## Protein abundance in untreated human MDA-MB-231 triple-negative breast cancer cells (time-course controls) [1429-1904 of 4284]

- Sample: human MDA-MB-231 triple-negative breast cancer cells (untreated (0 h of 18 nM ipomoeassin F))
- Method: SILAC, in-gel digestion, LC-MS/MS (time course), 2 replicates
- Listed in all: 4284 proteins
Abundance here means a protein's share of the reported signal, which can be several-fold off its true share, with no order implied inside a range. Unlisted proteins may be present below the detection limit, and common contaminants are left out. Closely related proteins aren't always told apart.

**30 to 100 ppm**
- AASDHPPT (L-aminoadipate-semialdehyde dehydrogenase-phosphopantetheinyl transferase)
- ABHD14B (Putative protein-lysine deacylase ABHD14B)
- ACOT13 (Acyl-coenzyme A thioesterase 13)
- ACOT9 (Acyl-coenzyme A thioesterase 9, mitochondrial)
- ACSL5 (Long-chain-fatty-acid--CoA ligase 5)
- AK4 (Adenylate kinase 4, mitochondrial)
- AP1B1 (AP-1 complex subunit beta-1)
- AP1G1 (AP-1 complex subunit gamma-1)
- AP3M1 (AP-3 complex subunit mu-1)
- AP3S1 (AP-3 complex subunit sigma-1)
- ARFGAP1 (ADP-ribosylation factor GTPase-activating protein 1)
- ARHGEF1 (Rho guanine nucleotide exchange factor 1)
- ARHGEF2 (Rho guanine nucleotide exchange factor 2)
- ARPC1A (Actin-related protein 2/3 complex subunit 1A)
- ATP5PF (ATP synthase peripheral stalk subunit F6, mitochondrial)
- ATP6V1G1 (V-type proton ATPase subunit G 1)
- BAG6 (Large proline-rich protein BAG6)
- BCAS2 (Pre-mRNA-splicing factor SPF27)
- BCAT2 (Branched-chain-amino-acid aminotransferase, mitochondrial)
- BCLAF1 (Bcl-2-associated transcription factor 1)
- BLMH (Bleomycin hydrolase)
- C11orf54 (Ester hydrolase C11orf54)
- C11orf68 (UPF0696 protein C11orf68)
- C11orf98 (Uncharacterized protein C11orf98)
- CALD1 (Caldesmon)
- CAMK2D (Calcium/calmodulin-dependent protein kinase type II subunit delta)
- CASP3 (Caspase-3)
- CAVIN2 (Caveolae-associated protein 2)
- CBX1 (Chromobox protein homolog 1)
- CCDC47 (PAT complex subunit CCDC47)
- CCDC50 (Coiled-coil domain-containing protein 50)
- CD151 (CD151 antigen)
- CD74 (HLA class II histocompatibility antigen gamma chain)
- CD9 (CD9 antigen)
- CDK2 (Cyclin-dependent kinase 2)
- CELF1 (CUGBP Elav-like family member 1)
- CHD4 (Chromodomain-helicase-DNA-binding protein 4)
- CHMP3 (Charged multivesicular body protein 3)
- CHMP5 (Charged multivesicular body protein 5)
- CLPTM1 (Putative lipid scramblase CLPTM1)
- CMBL (Carboxymethylenebutenolidase homolog)
- CNPY2 (Protein canopy homolog 2)
- COA3 (Cytochrome c oxidase assembly factor 3 homolog, mitochondrial)
- COPS8 (COP9 signalosome complex subunit 8)
- COX7A2 (Cytochrome c oxidase subunit 7A2, mitochondrial)
- CPT1A (Carnitine O-palmitoyltransferase 1, liver isoform)
- CSNK1A1 (Casein kinase I isoform alpha)
- CST1 (Cystatin-SN)
- CTSC (Dipeptidyl peptidase 1)
- CWC15 (Spliceosome-associated protein CWC15 homolog)
- CWC27 (Spliceosome-associated protein CWC27 homolog)
- DIMT1 (Dimethyladenosine transferase)
- DNAJC3 (DnaJ homolog subfamily C member 3)
- DPP9 (Dipeptidyl peptidase 9)
- DUSP3 (Dual specificity protein phosphatase 3)
- DYNLT1 (Dynein light chain Tctex-type 1)
- ECPAS (Proteasome adapter and scaffold protein ECM29)
- EIF2B4 (Translation initiation factor eIF2B subunit delta)
- EMC1 (ER membrane protein complex subunit 1)
- EML2 (Echinoderm microtubule-associated protein-like 2)
- ENPP1 (Ectonucleotide pyrophosphatase/phosphodiesterase family member 1)
- ETHE1 (Persulfide dioxygenase ETHE1, mitochondrial)
- EXOSC2 (Exosome complex component RRP4)
- EXOSC3 (Exosome complex component RRP40)
- FAM114A1 (Protein NOXP20)
- FAM120A (Constitutive coactivator of PPAR-gamma-like protein 1)
- FAM3C (Protein FAM3C)
- FAM98A (Protein FAM98A)
- FAM98B (Protein FAM98B)
- FHL2 (Four and a half LIM domains protein 2)
- FLII (Protein flightless-1 homolog)
- GAPVD1 (GTPase-activating protein and VPS9 domain-containing protein 1)
- GATD3 (Glutamine amidotransferase-like class 1 domain-containing protein 3, mitochondrial)
- GBP1 (Guanylate-binding protein 1)
- GCLM (Glutamate--cysteine ligase regulatory subunit)
- GET4 (Golgi to ER traffic protein 4 homolog)
- GFUS (GDP-L-fucose synthase)
- GLTP (Glycolipid transfer protein)
- GMPR2 (GMP reductase 2)
- GNB2 (Guanine nucleotide-binding protein G(I)/G(S)/G(T) subunit beta-2)
- GPRC5A (Retinoic acid-induced protein 3)
- GSTZ1 (Maleylacetoacetate isomerase)
- GTF2F1 (General transcription factor IIF subunit 1)
- GTF2F2 (General transcription factor IIF subunit 2)
- HCFC1 (Host cell factor 1)
- HEXIM1 (Protein HEXIM1)
- HMBS (Porphobilinogen deaminase)
- HRAS (GTPase HRas)
- ICAM1 (Intercellular adhesion molecule 1)
- IDH3G (Isocitrate dehydrogenase [NAD] subunit gamma, mitochondrial)
- IFI16 (Gamma-interferon-inducible protein 16)
- IFI35 (Interferon-induced 35 kDa protein)
- IGF2BP3 (Insulin-like growth factor 2 mRNA-binding protein 3)
- ILK (Scaffold protein ILK)
- IPO9 (Importin-9)
- IST1 (IST1 homolog)
- IVD (Isovaleryl-CoA dehydrogenase, mitochondrial)
- KHDRBS3 (KH domain-containing, RNA-binding, signal transduction-associated protein 3)
- KPNA1 (Importin subunit alpha-5)
- LAMP1 (Lysosome-associated membrane glycoprotein 1)
- LBR (Delta(14)-sterol reductase LBR)
- LETM1 (Mitochondrial proton/calcium exchanger protein)
- LIN7C (Protein lin-7 homolog C)
- MAD2L1 (Mitotic spindle assembly checkpoint protein MAD2A)
- MAGT1 (Dolichyl-diphosphooligosaccharide--protein glycosyltransferase subunit MAGT1)
- MAP1S (Microtubule-associated protein 1S)
- MAP2K1 (Dual specificity mitogen-activated protein kinase kinase 1)
- MAVS (Mitochondrial antiviral-signaling protein)
- MCM5 (DNA replication licensing factor MCM5)
- MCM7 (DNA replication licensing factor MCM7)
- MESD (LRP chaperone MESD)
- MGST1 (Microsomal glutathione S-transferase 1)
- MMGT1 (ER membrane protein complex subunit 5)
- MRPL1 (Large ribosomal subunit protein uL1m)
- MRPL11 (Large ribosomal subunit protein uL11m)
- MRPL19 (Large ribosomal subunit protein bL19m)
- MRPL4 (Large ribosomal subunit protein uL4m)
- MSH6 (DNA mismatch repair protein Msh6)
- NAT10 (RNA cytidine acetyltransferase)
- NAXE (NAD(P)H-hydrate epimerase)
- NCAPD2 (Condensin complex subunit 1)
- NCAPG (Condensin complex subunit 3)
- NCLN (BOS complex subunit NCLN)
- NDUFA2 (NADH dehydrogenase [ubiquinone] 1 alpha subcomplex subunit 2)
- NDUFA9 (NADH dehydrogenase [ubiquinone] 1 alpha subcomplex subunit 9, mitochondrial)
- NDUFB10 (NADH dehydrogenase [ubiquinone] 1 beta subcomplex subunit 10)
- NDUFB11 (NADH dehydrogenase [ubiquinone] 1 beta subcomplex subunit 11, mitochondrial)
- NDUFB4 (NADH dehydrogenase [ubiquinone] 1 beta subcomplex subunit 4)
- NDUFS2 (NADH dehydrogenase [ubiquinone] iron-sulfur protein 2, mitochondrial)
- NECAP2 (Adaptin ear-binding coat-associated protein 2)
- NOMO1 (BOS complex subunit NOMO1)
- NPC1 (NPC intracellular cholesterol transporter 1)
- NRDC (Nardilysin)
- NT5C2 (Cytosolic purine 5'-nucleotidase)
- NUP155 (Nuclear pore complex protein Nup155)
- NUP35 (Nucleoporin NUP35)
- NUP43 (Nucleoporin Nup43)
- NUP93 (Nuclear pore complex protein Nup93)
- NXN (Nucleoredoxin)
- OARD1 (ADP-ribose glycohydrolase OARD1)
- OSBP (Oxysterol-binding protein 1)
- OSBPL3 (Oxysterol-binding protein-related protein 3)
- OSTF1 (Osteoclast-stimulating factor 1)
- P3H1 (Prolyl 3-hydroxylase 1)
- PALLD (Palladin)
- PCM1 (Pericentriolar material 1 protein)
- PCYT1A/PCYT1B (Choline-phosphate cytidylyltransferase A)
- PDCD10 (Programmed cell death protein 10)
- PDCD6 (Programmed cell death protein 6)
- PGM3 (Phosphoacetylglucosamine mutase)
- PITRM1 (Presequence protease, mitochondrial)
- PLAA (Phospholipase A-2-activating protein)
- PLOD1 (Procollagen-lysine,2-oxoglutarate 5-dioxygenase 1)
- POLDIP3 (Polymerase delta-interacting protein 3)
- POLR2H (DNA-directed RNA polymerases I, II, and III subunit RPABC3)
- PPIF (Peptidyl-prolyl cis-trans isomerase F, mitochondrial)
- PPP1R14B (Protein phosphatase 1 regulatory subunit 14B)
- PPP1R18 (Phostensin)
- PPP4C (Serine/threonine-protein phosphatase 4 catalytic subunit)
- PPT1 (Palmitoyl-protein thioesterase 1)
- PQBP1 (Polyglutamine-binding protein 1)
- PRPF3 (U4/U6 small nuclear ribonucleoprotein Prp3)
- PRPF31 (U4/U6 small nuclear ribonucleoprotein Prp31)
- PRRC1 (Protein PRRC1)
- PSMD10 (26S proteasome non-ATPase regulatory subunit 10)
- PSMG3 (Proteasome assembly chaperone 3)
- PTGES (Prostaglandin E synthase)
- PTTG1IP (Pituitary tumor-transforming gene 1 protein-interacting protein)
- PURA (Transcriptional activator protein Pur-alpha)
- QNG1 (Queuosine 5'-phosphate N-glycosylase/hydrolase)
- RAB21 (Ras-related protein Rab-21)
- RAP2B (Ras-related protein Rap-2b)
- RGS10 (Regulator of G-protein signaling 10)
- RHOC (Rho-related GTP-binding protein RhoC)
- RRM1 (Ribonucleoside-diphosphate reductase large subunit)
- RRP1B (Ribosomal RNA processing protein 1 homolog B)
- RSU1 (Ras suppressor protein 1)
- RTN3 (Reticulon-3)
- S100A2 (Protein S100-A2)
- SACM1L (Phosphatidylinositol-3-phosphatase SAC1)
- SAMM50 (Sorting and assembly machinery component 50 homolog)
- SCAMP1 (Secretory carrier-associated membrane protein 1)
- SEC11A (Signal peptidase complex catalytic subunit SEC11A)
- SEC61G (Protein transport protein Sec61 subunit gamma)
- SF3A2 (Splicing factor 3A subunit 2)
- SH3GL1 (Endophilin-A2)
- SLC35B2 (Adenosine 3'-phospho 5'-phosphosulfate transporter 1)
- SLC7A5 (Large neutral amino acids transporter small subunit 1)
- SMAD9 (Mothers against decapentaplegic homolog 9)
- SMARCA5 (SWI/SNF-related matrix-associated actin-dependent regulator of chromatin subfamily A member 5)
- SMC3 (Structural maintenance of chromosomes protein 3)
- SNAP23 (Synaptosomal-associated protein 23)
- SNRPB2 (U2 small nuclear ribonucleoprotein B'')
- SNRPC (U1 small nuclear ribonucleoprotein C)
- SNRPF (Small nuclear ribonucleoprotein F)
- SNRPG/SNRPGP15 (Small nuclear ribonucleoprotein G)
- SNX6 (Sorting nexin-6)
- SPCS2 (Signal peptidase complex subunit 2)
- SPTLC1 (Serine palmitoyltransferase 1)
- SRP54 (Signal recognition particle subunit SRP54)
- SRPK1 (SRSF protein kinase 1)
- SRRM2 (Serine/arginine repetitive matrix protein 2)
- STAG2 (Cohesin subunit SA-2)
- STAM (Signal transducing adapter molecule 1)
- STK24 (Serine/threonine-protein kinase 24)
- STX12 (Syntaxin-12)
- STXBP2 (Syntaxin-binding protein 2)
- SUCLA2 (Succinate--CoA ligase [ADP-forming] subunit beta, mitochondrial)
- SUPT5H (Transcription elongation factor SPT5)
- TEX264 (Testis-expressed protein 264)
- THEM6 (Protein THEM6)
- THOP1 (Thimet oligopeptidase)
- THYN1 (Thymocyte nuclear protein 1)
- TIMM50 (Mitochondrial import inner membrane translocase subunit TIM50)
- TK1 (Thymidine kinase, cytosolic)
- TMA7 (Translation machinery-associated protein 7)
- TMEM205 (Transmembrane protein 205)
- TPD52 (Tumor protein D52)
- UBXN1 (UBX domain-containing protein 1)
- VRK1 (Serine/threonine-protein kinase VRK1)
- VTA1 (Vacuolar protein sorting-associated protein VTA1 homolog)
- WDR36 (WD repeat-containing protein 36)
- WDR82 (WD repeat-containing protein 82)
- WRNIP1 (ATPase WRNIP1)
- YTHDF2 (YTH domain-containing family protein 2)
- ZFPL1 (Zinc finger protein-like 1)
- ZMPSTE24 (CAAX prenyl protease 1 homolog)
- ZNF207 (BUB3-interacting and GLEBS motif-containing protein ZNF207)
- ZNRD2 (Protein ZNRD2)

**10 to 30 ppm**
- AACS (Acetoacetyl-CoA synthetase)
- ABCF3 (ATP-binding cassette sub-family F member 3)
- ACACA (Acetyl-CoA carboxylase 1)
- ACAD9 (Complex I assembly factor ACAD9, mitochondrial)
- ACOT1/ACOT2 (Acyl-coenzyme A thioesterase 1)
- ACOT8 (Acyl-coenzyme A thioesterase 8)
- ACTR1B (Beta-centractin)
- ACY1 (Aminoacylase-1)
- ACYP1 (Acylphosphatase-1)
- ACYP2 (Acylphosphatase-2)
- ADAR (Double-stranded RNA-specific adenosine deaminase)
- ADI1 (Acireductone dioxygenase)
- AFG3L2 (Mitochondrial inner membrane m-AAA protease component AFG3L2)
- AHCYL1/AHCYL2 (S-adenosylhomocysteine hydrolase-like protein 1)
- AHNAK2 (Protein AHNAK2)
- AK3 (GTP:AMP phosphotransferase AK3, mitochondrial)
- ALDH6A1 (Methylmalonate-semialdehyde/malonate-semialdehyde dehydrogenase [acylating], mitochondrial)
- AP2A2 (AP-2 complex subunit alpha-2)
- AP2S1 (AP-2 complex subunit sigma)
- APBA1 (Amyloid-beta A4 precursor protein-binding family A member 1)
- ARFIP2 (Arfaptin-2)
- ARHGEF18 (Rho guanine nucleotide exchange factor 18)
- ARL1 (ADP-ribosylation factor-like protein 1)
- ARL6IP1 (ADP-ribosylation factor-like protein 6-interacting protein 1)
- ARPC5L (Actin-related protein 2/3 complex subunit 5-like protein)
- ASPSCR1 (Tether containing UBX domain for GLUT4)
- ATRIP (ATR-interacting protein)
- BAIAP2 (BAR/IMD domain-containing adapter protein 2)
- BCL2L1 (Bcl-2-like protein 1)
- BDH2 (Dehydrogenase/reductase SDR family member 6)
- BRK1 (Protein BRICK1)
- BROX (BRO1 domain-containing protein BROX)
- CBFB (Core-binding factor subunit beta)
- CCDC6 (Coiled-coil domain-containing protein 6)
- CDCP1 (CUB domain-containing protein 1)
- CEP290 (Centrosomal protein of 290 kDa)
- CEP63 (Centrosomal protein of 63 kDa)
- CHMP1A (Charged multivesicular body protein 1a)
- CHMP2A (Charged multivesicular body protein 2a)
- CIAO1 (Probable cytosolic iron-sulfur protein assembly protein CIAO1)
- CISD1 (CDGSH iron-sulfur domain-containing protein 1)
- CLIP1 (CAP-Gly domain-containing linker protein 1)
- CLUH (Clustered mitochondria protein homolog)
- COPG2 (Coatomer subunit gamma-2)
- COX17 (Cytochrome c oxidase copper chaperone)
- COX7A2L (Cytochrome c oxidase subunit 7A2-like, mitochondrial)
- CRIP2 (Cysteine-rich protein 2)
- CTH (Cystathionine gamma-lyase)
- CYFIP1 (Cytoplasmic FMR1-interacting protein 1)
- DAP3 (Small ribosomal subunit protein mS29)
- DCK (Deoxycytidine kinase)
- DDX19A/DDX19B (ATP-dependent RNA helicase DDX19A)
- DDX42 (ATP-dependent RNA helicase DDX42)
- DERA (Deoxyribose-phosphate aldolase)
- DNAJB6 (DnaJ homolog subfamily B member 6)
- DNAJC19 (Mitochondrial import inner membrane translocase subunit TIM14)
- DNASE2 (Deoxyribonuclease-2-alpha)
- DR1 (Protein Dr1)
- DRAP1 (Dr1-associated corepressor)
- EBP (3-beta-hydroxysteroid-Delta(8),Delta(7)-isomerase)
- EMC7 (Endoplasmic reticulum membrane protein complex subunit 7)
- EMG1 (Ribosomal RNA small subunit methyltransferase NEP1)
- ERAP1 (Endoplasmic reticulum aminopeptidase 1)
- ESYT2 (Extended synaptotagmin-2)
- EXOSC6 (Exosome complex component MTR3)
- EXOSC7 (Exosome complex component RRP42)
- EXOSC8 (Exosome complex component RRP43)
- F3 (Tissue factor)
- FAH (Fumarylacetoacetase)
- FKBP5 (Peptidyl-prolyl cis-trans isomerase FKBP5)
- FTL (Ferritin light chain)
- FTSJ3 (pre-rRNA 2'-O-ribose RNA methyltransferase FTSJ3)
- GALM (Galactose mutarotase)
- GAR1 (H/ACA ribonucleoprotein complex subunit 1)
- GATAD2A (Transcriptional repressor p66-alpha)
- GCC2 (GRIP and coiled-coil domain-containing protein 2)
- GEMIN5 (Gem-associated protein 5)
- GMPPA (Mannose-1-phosphate guanylyltransferase regulatory subunit alpha)
- GNL1 (Guanine nucleotide-binding protein-like 1)
- GNPNAT1 (Glucosamine 6-phosphate N-acetyltransferase)
- GPX1 (Glutathione peroxidase 1)
- GSTM1 (Glutathione S-transferase Mu 1)
- H1-10 (Histone H1.10)
- HACD3 (Very-long-chain (3R)-3-hydroxyacyl-CoA dehydratase 3)
- HGS (Hepatocyte growth factor-regulated tyrosine kinase substrate)
- HIBCH (3-hydroxyisobutyryl-CoA hydrolase, mitochondrial)
- HMGA2 (High mobility group protein HMGI-C)
- HMGCL (Hydroxymethylglutaryl-CoA lyase, mitochondrial)
- IFIT2 (Interferon-induced protein with tetratricopeptide repeats 2)
- IGBP1 (Immunoglobulin-binding protein 1)
- IGFBP7 (Insulin-like growth factor-binding protein 7)
- KIF11 (Kinesin-like protein KIF11)
- KPNA3 (Importin subunit alpha-4)
- KPNA4 (Importin subunit alpha-3)
- KRI1 (Protein KRI1 homolog)
- LAMTOR1 (Ragulator complex protein LAMTOR1)
- LARP1 (La-related protein 1)
- LIMS1 (LIM and senescent cell antigen-like-containing domain protein 1)
- LLPH (Protein LLP homolog)
- LNPEP (Leucyl-cystinyl aminopeptidase)
- LRBA (Lipopolysaccharide-responsive and beige-like anchor protein)
- LSM2 (U6 snRNA-associated Sm-like protein LSm2)
- LYPLA1 (Acyl-protein thioesterase 1)
- MACF1 (Microtubule-actin cross-linking factor 1, isoforms 1/2/3/4/5)
- MAP2K3 (Dual specificity mitogen-activated protein kinase kinase 3)
- MCMBP (Mini-chromosome maintenance complex-binding protein)
- MCRIP1 (Mapk-regulated corepressor-interacting protein 1)
- MEA1 (Male-enhanced antigen 1)
- MOB1A/MOB1B (MOB kinase activator 1A)
- MORF4L1 (Mortality factor 4-like protein 1)
- MPST (3-mercaptopyruvate sulfurtransferase)
- MRFAP1 (MORF4 family-associated protein 1)
- MRPL13 (Large ribosomal subunit protein uL13m)
- MRPL15 (Large ribosomal subunit protein uL15m)
- MRPL17 (Large ribosomal subunit protein bL17m)
- MRPL53 (Large ribosomal subunit protein mL53)
- MRPS16 (Small ribosomal subunit protein bS16m)
- MRPS23 (Small ribosomal subunit protein mS23)
- MTCH1 (Mitochondrial carrier homolog 1)
- MVK (Mevalonate kinase)
- MYD88 (Myeloid differentiation primary response protein MyD88)
- MYO6 (Unconventional myosin-VI)
- NCAPH (Condensin complex subunit 2)
- NDUFA10 (NADH dehydrogenase [ubiquinone] 1 alpha subcomplex subunit 10, mitochondrial)
- NDUFA6 (NADH dehydrogenase [ubiquinone] 1 alpha subcomplex subunit 6)
- NDUFAF4 (NADH dehydrogenase [ubiquinone] 1 alpha subcomplex assembly factor 4)
- NDUFS5 (NADH dehydrogenase [ubiquinone] iron-sulfur protein 5)
- NENF (Neudesin)
- NHLRC2 (NHL repeat-containing protein 2)
- NHP2 (H/ACA ribonucleoprotein complex subunit 2)
- NIFK (MKI67 FHA domain-interacting nucleolar phosphoprotein)
- NIPSNAP3A (Protein NipSnap homolog 3A)
- NIT1 (Deaminated glutathione amidase)
- NMI (N-myc-interactor)
- NOL3 (Nucleolar protein 3)
- NOP10 (H/ACA ribonucleoprotein complex subunit 3)
- NOSIP (Nitric oxide synthase-interacting protein)
- NQO2 (Ribosyldihydronicotinamide dehydrogenase [quinone])
- NRBP1 (Nuclear receptor-binding protein)
- NTMT1 (N-terminal Xaa-Pro-Lys N-methyltransferase 1)
- NUDT4 (Diphosphoinositol polyphosphate phosphohydrolase 2)
- NUP37 (Nucleoporin Nup37)
- OCIAD2 (OCIA domain-containing protein 2)
- OGFR (Opioid growth factor receptor)
- PAIP1 (Polyadenylate-binding protein-interacting protein 1)
- PBK (Lymphokine-activated killer T-cell-originated protein kinase)
- PCLAF (PCNA-associated factor)
- PDLIM4 (PDZ and LIM domain protein 4)
- PGAM5 (Serine/threonine-protein phosphatase PGAM5, mitochondrial)
- PGP (Glycerol-3-phosphate phosphatase)
- PIK3R4 (Phosphoinositide 3-kinase regulatory subunit 4)
- PIP4K2A (Phosphatidylinositol 5-phosphate 4-kinase type-2 alpha)
- PLD3 (5'-3' exonuclease PLD3)
- PLIN2 (Perilipin-2)
- PLOD3 (Multifunctional procollagen lysine hydroxylase and glycosyltransferase LH3)
- PLS1 (Plastin-1)
- PMM2 (Phosphomannomutase 2)
- POLR2B (DNA-directed RNA polymerase II subunit RPB2)
- POLR2E (DNA-directed RNA polymerases I, II, and III subunit RPABC1)
- POR (NADPH--cytochrome P450 reductase)
- PPAT (Amidophosphoribosyltransferase)
- PPM1A (Protein phosphatase 1A)
- PPP1R2/PPP1R2B (Protein phosphatase inhibitor 2)
- PRKAG1 (5'-AMP-activated protein kinase subunit gamma-1)
- PRKRA (Interferon-inducible double-stranded RNA-dependent protein kinase activator A)
- PRPSAP1 (Phosphoribosyl pyrophosphate synthase-associated protein 1)
- PSIP1 (PC4 and SFRS1-interacting protein)
- PSMF1 (Proteasome inhibitor PI31 subunit)
- PSMG2 (Proteasome assembly chaperone 2)
- PTCD3 (Small ribosomal subunit protein mS39)
- PTER (N-acetyltaurine hydrolase)
- PTGR2 (Prostaglandin reductase 2)
- PTK7 (Inactive tyrosine-protein kinase 7)
- PTRH2 (Peptidyl-tRNA hydrolase 2, mitochondrial)
- PURB (Transcriptional regulator protein Pur-beta)
- PYCR3 (Pyrroline-5-carboxylate reductase 3)
- QKI (KH domain-containing RNA-binding protein QKI)
- RAB22A (Ras-related protein Rab-22A)
- RAB23 (Ras-related protein Rab-23)
- RAB27A (Ras-related protein Rab-27A)
- RAB35 (Ras-related protein Rab-35)
- RABIF (Guanine nucleotide exchange factor MSS4)
- RAD50 (DNA repair protein RAD50)
- RANBP3 (Ran-binding protein 3)
- RBMS2 (RNA-binding motif, single-stranded-interacting protein 2)
- RBMXL1 (RNA binding motif protein, X-linked-like-1)
- RELA (Transcription factor p65)
- RER1 (Protein RER1)
- RNASEH2A (Ribonuclease H2 subunit A)
- RPL7L1 (Ribosomal protein uL30-like)
- RPRD1A (Regulation of nuclear pre-mRNA domain-containing protein 1A)
- SAFB (Scaffold attachment factor B1)
- SARS2 (Serine--tRNA ligase, mitochondrial)
- SART1 (U4/U6.U5 tri-snRNP-associated protein 1)
- SART3 (Spliceosome associated factor 3, U4/U6 recycling protein)
- SCAF8 (SR-related and CTD-associated factor 8)
- SEC23B (Protein transport protein Sec23B)
- SEC23IP (SEC23-interacting protein)
- SEPHS1 (Selenide, water dikinase 1)
- SEPTIN10 (Septin-10)
- SH3KBP1 (SH3 domain-containing kinase-binding protein 1)
- SLC25A13 (Electrogenic aspartate/glutamate antiporter SLC25A13, mitochondrial)
- SLC25A4 (ADP/ATP translocase 1)
- SLC35E1 (Solute carrier family 35 member E1)
- SOAT1 (Sterol O-acyltransferase 1)
- SPANXB1 (Sperm protein associated with the nucleus on the X chromosome B1)
- SPATS2L (SPATS2-like protein)
- SRSF5 (Serine/arginine-rich splicing factor 5)
- STAMBP (STAM-binding protein)
- STAT1 (Signal transducer and activator of transcription 1-alpha/beta)
- STK10 (Serine/threonine-protein kinase 10)
- STT3B (Dolichyl-diphosphooligosaccharide--protein glycosyltransferase subunit STT3B)
- SUPT4H1 (Transcription elongation factor SPT4)
- SUPT6H (Transcription elongation factor SPT6)
- SYPL1 (Synaptophysin-like protein 1)
- TAF15 (TATA-binding protein-associated factor 2N)
- TAP1 (Antigen peptide transporter 1)
- TBC1D13 (TBC1 domain family member 13)
- TBCD (Tubulin-specific chaperone D)
- TBL3 (Transducin beta-like protein 3)
- TCEA1 (Transcription elongation factor A protein 1)
- TCERG1 (Transcription elongation regulator 1)
- THBS1 (Thrombospondin-1)
- TIMM10 (Mitochondrial import inner membrane translocase subunit Tim10)
- TM9SF3 (Transmembrane 9 superfamily member 3)
- TMED4 (Transmembrane emp24 domain-containing protein 4)
- TMEM263 (Transmembrane protein 263)
- TNS3 (Tensin-3)
- TP53I3 (Quinone oxidoreductase PIG3)
- TPP1 (Tripeptidyl-peptidase 1)
- TPP2 (Tripeptidyl-peptidase 2)
- TRA2A (Transformer-2 protein homolog alpha)
- TST (Thiosulfate sulfurtransferase)
- TTC9C (Tetratricopeptide repeat protein 9C)
- TTLL12 (Tubulin--tyrosine ligase-like protein 12)
- TTN (Titin)
- TXNDC9 (Thioredoxin domain-containing protein 9)
- UBL4A (Ubiquitin-like protein 4A)
- UBL5 (Ubiquitin-like protein 5)
- UCK2 (Uridine-cytidine kinase 2)
- VPS37B (Vacuolar protein sorting-associated protein 37B)
- WBP2 (WW domain-binding protein 2)
- WDR43 (WD repeat-containing protein 43)
- WFS1 (Wolframin)
- XPNPEP1 (Xaa-Pro aminopeptidase 1)
- YKT6 (Synaptobrevin homolog YKT6)
- ZFR (Zinc finger RNA-binding protein)